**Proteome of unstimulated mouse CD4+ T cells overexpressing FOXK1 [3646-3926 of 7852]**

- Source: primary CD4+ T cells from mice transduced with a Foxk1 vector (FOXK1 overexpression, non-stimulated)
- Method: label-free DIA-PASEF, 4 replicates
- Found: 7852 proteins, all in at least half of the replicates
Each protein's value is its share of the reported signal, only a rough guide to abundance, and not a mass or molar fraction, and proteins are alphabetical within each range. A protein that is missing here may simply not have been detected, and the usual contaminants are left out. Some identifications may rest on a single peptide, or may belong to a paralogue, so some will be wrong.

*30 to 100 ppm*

| symbol | protein name |
| --- | --- |
| 6030458C11Rik | RIKEN cDNA 6030458C11 gene |
| Abcc1 | Multidrug resistance-associated protein 1 |
| Acp5 | Tartrate-resistant acid phosphatase type 5 |
| Acsf3 | Malonate--CoA ligase ACSF3, mitochondrial |
| Acss1 | Acetyl-coenzyme A synthetase 2-like, mitochondrial |
| Aga | N(4)-(beta-N-acetylglucosaminyl)-L-asparaginase |
| Akt1 | RAC-alpha serine/threonine-protein kinase |
| Alg2 | Alpha-1,3/1,6-mannosyltransferase ALG2 |
| Ankrd13a | Ankyrin repeat domain-containing protein 13A |
| Antkmt | Adenine nucleotide translocase lysine N-methyltransferase |
| Arfgef1 | Brefeldin A-inhibited guanine nucleotide-exchange protein 1 |
| Arl2bp | ADP-ribosylation factor-like protein 2-binding protein |
| Arl8a | ADP-ribosylation factor-like protein 8A |
| Aspscr1 | Tether containing UBX domain for GLUT4 |
| Atad2b | ATPase family, AAA domain containing 2B |
| Ate1 | Arginyl-tRNA--protein transferase 1 |
| Atg4b | Cysteine protease |
| Atp11c | Phospholipid-transporting ATPase |
| Atp6ap1 | V-type proton ATPase subunit S1 |
| Atxn2 | Ataxin-2 |
| Auh | Methylglutaconyl-CoA hydratase, mitochondrial |
| Bcl2l11 | Bcl-2-like protein 11 |
| Bpnt1 | 3'(2'),5'-bisphosphate nucleotidase 1 |
| Btla | B- and T-lymphocyte attenuator |
| Cacfd1 | Calcium channel flower homolog |
| Card11 | Caspase recruitment domain-containing protein 11 |
| Casp1 | Caspase-1 |
| Ccdc97 | Coiled-coil domain-containing protein 97 |
| Cd226 | CD226 antigen |
| Cdk5rap3 | CDK5 regulatory subunit-associated protein 3 |
| Cenph | Centromere protein H |
| Chd1 | Chromodomain-helicase-DNA-binding protein 1 |
| Chd3 | DNA helicase |
| Chd8 | Chromodomain-helicase-DNA-binding protein 8 |
| Chm | Rab proteins geranylgeranyltransferase component A 1 |
| Chmp6 | Charged multivesicular body protein 6 |
| Cisd2 | CDGSH iron-sulfur domain-containing protein 2 |
| Ckap2l | Cytoskeleton-associated protein 2-like |
| Cln5 | Bis(monoacylglycero)phosphate synthase CLN5 |
| Commd4 | COMM domain-containing protein 4 |
| Comp | Cartilage oligomeric matrix protein |
| Cox15 | Heme A synthase COX15 |
| Cript | Cysteine-rich PDZ-binding protein |
| Csnk1d | Casein kinase I isoform delta |
| Cst7 | Cystatin-F |
| Ctla4 | Cytotoxic T-lymphocyte protein 4 |
| Cul4a | Cullin-4A |
| Cwc25 | Pre-mRNA-splicing factor CWC25 homolog |
| Dbt | Lipoamide acyltransferase component of branched-chain alpha-keto acid dehydrogenase complex, mitochondrial |
| Dcaf5 | DDB1- and CUL4-associated factor 5 |
| Dcp1a | mRNA-decapping enzyme 1A |
| Dctn6 | Dynactin subunit 6 |
| Dcun1d2 | DCN1-like protein 2 |
| Dennd10 | DENN domain-containing protein 10 |
| Dera | Deoxyribose-phosphate aldolase |
| Dhrs13 | Dehydrogenase/reductase SDR family member 13 |
| Dhrs7 | Dehydrogenase/reductase SDR family member 7 |
| Diablo | Diablo IAP-binding mitochondrial protein |
| Dis3l2 | DIS3-like exonuclease 2 |
| Dnaaf5 | Dynein axonemal assembly factor 5 |
| Dnajc1 | DnaJ homolog subfamily C member 1 |
| Dnajc15 | DnaJ homolog subfamily C member 15 |
| Dnajc21 | DnaJ homolog subfamily C member 21 |
| Dnajc24 | DnaJ homolog subfamily C member 24 |
| Dpagt1 | UDP-N-acetylglucosamine--dolichyl-phosphate N-acetylglucosaminephosphotransferase |
| Dph5 | Diphthine methyl ester synthase |
| Dsp | Desmoplakin |
| Dync1li2 | Cytoplasmic dynein 1 light intermediate chain 2 |
| Dyrk1a | Dual specificity tyrosine-phosphorylation-regulated kinase 1A |
| Eci2 | Enoyl-CoA delta isomerase 2 |
| Eif4ebp2 | Eukaryotic translation initiation factor 4E-binding protein 2 |
| Elf2 | ETS-related transcription factor Elf-2 |
| Elp6 | Elongator complex protein 6 |
| Eml3 | Echinoderm microtubule-associated protein-like 3 |
| Erbin | Erbin |
| Erich1 | Glutamate rich 1 |
| Erlin1 | Erlin-1 |
| Fam111a | Serine protease FAM111A |
| Fam20b | Glycosaminoglycan xylosylkinase |
| Fam210a | Protein FAM210A |
| Fbxo3 | F-box only protein 3 |
| Fbxo5 | F-box only protein 5 |
| Fga | Fibrinogen alpha chain |
| Focad | Focadhesin |
| Foxj2 | Forkhead box protein J2 |
| Foxj3 | Forkhead box protein J3 |
| Gabarapl2 | Gamma-aminobutyric acid receptor-associated protein-like 2 |
| Gabpb1 | GA-binding protein subunit beta-1 |
| Gbf1 | Golgi-specific brefeldin A-resistance guanine nucleotide exchange factor 1 |
| Gbp5 | Guanylate-binding protein 5 |
| Gcfc2 | Intron Large complex component GCFC2 |
| Glul | Glutamine synthetase |
| Gne | Bifunctional UDP-N-acetylglucosamine 2-epimerase/N-acetylmannosamine kinase |
| Golga2 | Golgin subfamily A member 2 |
| Golga3 | Golgi autoantigen, golgin subfamily a, 3 |
| Golga5 | Golgin subfamily A member 5 |
| Golm1 | Golgi membrane protein 1 |
| Gpr171 | G-protein coupled receptor 171 |
| Gsdmd | Gasdermin-D |
| Gtf3c1 | General transcription factor 3C polypeptide 1 |
| Haus6 | HAUS augmin-like complex, subunit 6 |
| Hbs1l | HBS1-like protein |
| Hdac3 | Histone deacetylase 3 |
| Helz2 | 3'-5' exoribonuclease HELZ2 |
| Herc1 | HECT and RLD domain containing E3 ubiquitin protein ligase family member 1 |
| Hexim1 | Protein HEXIM1 |
| Hip1r | Huntingtin-interacting protein 1-related protein |
| Hira | Protein HIRA |
| Hs1bp3 | HCLS1-binding protein 3 |
| Icam1 | Intercellular adhesion molecule 1 |
| Ikbkb | IkappaB kinase |
| Ikbkg | NF-kappa-B essential modulator |
| Ints12 | Integrator complex subunit 12 |
| Ints5 | Integrator complex subunit 5 |
| Isg20l2 | Interferon-stimulated 20 kDa exonuclease-like 2 |
| Itpr1 | Inositol 1,4,5-trisphosphate-gated calcium channel ITPR1 |
| Itpr3 | Inositol 1,4,5-trisphosphate-gated calcium channel ITPR3 |
| Ivns1abp | Influenza virus NS1A-binding protein homolog |
| Jtb | Protein JTB |
| Kdm2a | Lysine (K)-specific demethylase 2A |
| Kif21b | Kinesin family member 21B |
| Ksr1 | Kinase suppressor of Ras 1 |
| Lclat1 | Lysocardiolipin acyltransferase 1 |
| Lpcat1 | Lysophosphatidylcholine acyltransferase 1 |
| Lyrm4 | LYR motif-containing protein 4 |
| Mak16 | Protein MAK16 homolog |
| Man2b2 | Epididymis-specific alpha-mannosidase |
| Man2c1 | Alpha-mannosidase 2C1 |
| Map4k2 | Mitogen-activated protein kinase kinase kinase kinase 2 |
| Maz | MYC-associated zinc finger protein (purine-binding transcription factor) |
| Mccc1 | Methylcrotonoyl-CoA carboxylase subunit alpha, mitochondrial |
| Mccc2 | Methylcrotonoyl-CoA carboxylase beta chain, mitochondrial |
| Mcl1 | Induced myeloid leukemia cell differentiation protein Mcl-1 homolog |
| Meaf6 | Chromatin modification-related protein MEAF6 |
| Med1 | Mediator of RNA polymerase II transcription subunit 1 |
| Med18 | Mediator of RNA polymerase II transcription subunit 18 |
| Med23 | Mediator of RNA polymerase II transcription subunit 23 |
| Mef2d | Myocyte enhancer factor 2D |
| Men1 | Menin |
| Mfsd1 | Lysosomal dipeptide transporter MFSD1 |
| Mier1 | Mesoderm induction early response protein 1 |
| Mitd1 | MIT domain-containing protein 1 |
| Mmut | Methylmalonyl-CoA mutase, mitochondrial |
| Mrpl14 | Large ribosomal subunit protein uL14m |
| Mrpl32 | Large ribosomal subunit protein bL32m |
| Mrpl33 | Large ribosomal subunit protein bL33m |
| Mrpl35 | Large ribosomal subunit protein bL35m |
| Mrpl54 | Large ribosomal subunit protein mL54 |
| Mrpl55 | Large ribosomal subunit protein mL55 |
| Mrps33 | Small ribosomal subunit protein mS33 |
| Mt1 | Metallothionein-1 |
| Mtf2 | Metal-response element-binding transcription factor 2 |
| Myo1c | Unconventional myosin-Ic |
| Ndufab1 | Acyl carrier protein, mitochondrial |
| Nelfcd | Negative elongation factor D |
| Nfyb | Nuclear transcription factor Y subunit beta |
| Nipbl | Nipped-B-like protein |
| Nisch | Nischarin |
| Nol12 | Nucleolar protein 12 |
| Nsd3 | Histone-lysine N-methyltransferase NSD3 |
| Nsmce2 | E3 SUMO-protein ligase NSE2 |
| Nsrp1 | Nuclear speckle splicing regulatory protein 1 |
| Ntan1 | Protein N-terminal asparagine amidohydrolase |
| Nudt14 | Uridine diphosphate glucose pyrophosphatase NUDT14 |
| Nxt1 | NTF2-related export protein 1 |
| Orc4 | Origin recognition complex subunit 4 |
| Os9 | Protein OS-9 |
| Paip1 | Polyadenylate binding protein-interacting protein 1 |
| Pals2 | Protein PALS2 |
| Parp10 | Protein mono-ADP-ribosyltransferase PARP10 |
| Pcif1 | mRNA (2'-O-methyladenosine-N(6)-)-methyltransferase |
| Pde3b | cGMP-inhibited 3',5'-cyclic phosphodiesterase 3B |
| Pdxdc1 | Pyridoxal-dependent decarboxylase domain-containing protein 1 |
| Phf8 | Histone lysine demethylase PHF8 |
| Phip | PH-interacting protein |
| Pigu | GPI-anchor transamidase component PIGU |
| Pip4p1 | Type 1 phosphatidylinositol 4,5-bisphosphate 4-phosphatase |
| Plbd2 | Putative phospholipase B-like 2 |
| Pnisr | Arginine/serine-rich protein PNISR |
| Pole2 | DNA polymerase epsilon subunit 2 |
| Polr3c | DNA-directed RNA polymerase III subunit RPC3 |
| Pop4 | Ribonuclease P protein subunit p29 |
| Pou2f1 | POU domain protein |
| Ppip5k2 | Inositol hexakisphosphate and diphosphoinositol-pentakisphosphate kinase 2 |
| Ppp3ca | Protein phosphatase 3 catalytic subunit alpha |
| Prkd2 | Serine/threonine-protein kinase D2 |
| Prmt7 | Protein arginine N-methyltransferase 7 |
| Prpf18 | Pre-mRNA-splicing factor 18 |
| Prpf39 | Pre-mRNA processing factor 39 |
| Prrc1 | Protein PRRC1 |
| Psmd10 | 26S proteasome non-ATPase regulatory subunit 10 |
| Ptpn22 | Tyrosine-protein phosphatase non-receptor type 22 |
| Ptrh2 | Peptidyl-tRNA hydrolase 2, mitochondrial |
| Qtrt1 | Queuine tRNA-ribosyltransferase catalytic subunit 1 |
| Rab3gap2 | RAB3 GTPase activating protein subunit 2 |
| Rabggtb | Geranylgeranyl transferase type-2 subunit beta |
| Raf1 | RAF proto-oncogene serine/threonine-protein kinase |
| Rbks | Ribokinase |
| Rcbtb2 | RCC1 and BTB domain-containing protein 2 |
| Reep4 | Receptor expression-enhancing protein 4 |
| Rhot2 | Mitochondrial Rho GTPase 2 |
| Ric8a | Chaperone Ric-8A |
| Ring1 | E3 ubiquitin-protein ligase RING1 |
| Riox1 | Ribosomal oxygenase 1 |
| Rnaset2b | Ribonuclease T2B |
| Rnf213 | E3 ubiquitin-protein ligase RNF213 |
| Rock2 | Rho-associated protein kinase 2 |
| Rprd2 | Regulation of nuclear pre-mRNA domain-containing protein 2 |
| Rps6kb1 | Ribosomal protein S6 kinase beta-1 |
| S100a4 | Protein S100-A4 |
| Saraf | Store-operated calcium entry-associated regulatory factor |
| Scaf1 | Splicing factor, arginine/serine-rich 19 |
| Scaf4 | SR-related and CTD-associated factor 4 |
| Scly | Selenocysteine lyase |
| Scnm1 | Sodium channel modifier 1 |
| Sdad1 | Protein SDA1 homolog |
| Sec16a | Protein transport protein Sec16A |
| Senp1 | Sentrin-specific protease 1 |
| Serinc3 | Serine incorporator 3 |
| Siae | Sialate O-acetylesterase |
| Sirt6 | NAD-dependent protein deacylase sirtuin-6 |
| Slamf6 | SLAM family member 6 |
| Slc7a6os | Probable RNA polymerase II nuclear localization protein SLC7A6OS |
| Smad3 | Mothers against decapentaplegic homolog 3 |
| Snx20 | Sorting nexin 20 |
| Soat1 | Sterol O-acyltransferase 1 |
| Sqstm1 | Sequestosome-1 |
| Ss18 | Protein SSXT |
| Ssna1 | Microtubule nucleation factor SSNA1 |
| Steep1 | STING ER exit protein |
| Strn3 | Striatin-3 |
| Sts | Steryl-sulfatase |
| Suds3 | Sin3 histone deacetylase corepressor complex component SDS3 |
| Sumf2 | Inactive C-alpha-formylglycine-generating enzyme 2 |
| Suox | Sulfite oxidase, mitochondrial |
| Supv3l1 | ATP-dependent RNA helicase SUPV3L1, mitochondrial |
| Swap70 | Switch-associated protein 70 |
| Synj1 | phosphoinositide 5-phosphatase |
| Taf4 | TATA-box binding protein associated factor 4 |
| Tbc1d10b | TBC1 domain family member 10B |
| Tbce | Tubulin-specific chaperone E |
| Tbp | TATA-box-binding protein |
| Tbxa2r | Thromboxane A2 receptor |
| Tdp2 | Tyrosyl-DNA phosphodiesterase 2 |
| Terf1 | Telomeric repeat-binding factor 1 |
| Tfdp1 | Transcription factor Dp-1 |
| Timm22 | Mitochondrial import inner membrane translocase subunit Tim22 |
| Timm29 | Mitochondrial import inner membrane translocase subunit Tim29 |
| Tipin | TIMELESS-interacting protein |
| Tm9sf1 | Transmembrane 9 superfamily member 1 |
| Tma16 | Translation machinery-associated protein 16 |
| Tmem126a | Transmembrane protein 126A |
| Tmod2 | Tropomodulin-2 |
| Traf1 | TNF receptor-associated factor 1 |
| Trafd1 | TRAF-type zinc finger domain-containing protein 1 |
| Trappc12 | Trafficking protein particle complex subunit 12 |
| Trim34a | E3 ubiquitin-protein ligase TRIM34A |
| Trpv2 | Transient receptor potential cation channel subfamily V member 2 |
| Ttc27 | Tetratricopeptide repeat protein 27 |
| Ttc39b | Tetratricopeptide repeat protein 39B |
| Ttc5 | Tetratricopeptide repeat protein 5 |
| Ttf2 | Transcription termination factor 2 |
| Tubgcp3 | Gamma-tubulin complex component 3 |
| Txnrd2 | Thioredoxin reductase 2, mitochondrial |
| Uap1l1 | UDP-N-acetylhexosamine pyrophosphorylase-like protein 1 |
| Urb2 | URB2 ribosome biogenesis 2 homolog (S. cerevisiae) |
| Usp10 | Ubiquitin carboxyl-terminal hydrolase 10 |
| Usp19 | Ubiquitin carboxyl-terminal hydrolase 19 |
| Usp3 | Ubiquitin carboxyl-terminal hydrolase 3 |
| Vezf1 | Vascular endothelial zinc finger 1 |
| Virma | Protein virilizer homolog |
| Vps33b | Vacuolar protein sorting-associated protein 33B |
| Vps72 | Vacuolar protein sorting-associated protein 72 homolog |
| Washc2 | WASH complex subunit 2 |
| Wdr37 | WD repeat-containing protein 37 |
| Wdr4 | tRNA (guanine-N(7)-)-methyltransferase non-catalytic subunit WDR4 |
| Wdr70 | WD repeat domain 70 |
| Yipf4 | Protein YIPF4 |
| Zfx | Zinc finger X-chromosomal protein |
| Zfyve19 | Abscission/NoCut checkpoint regulator |
| Zmynd8 | Zinc finger, MYND-type containing 8 |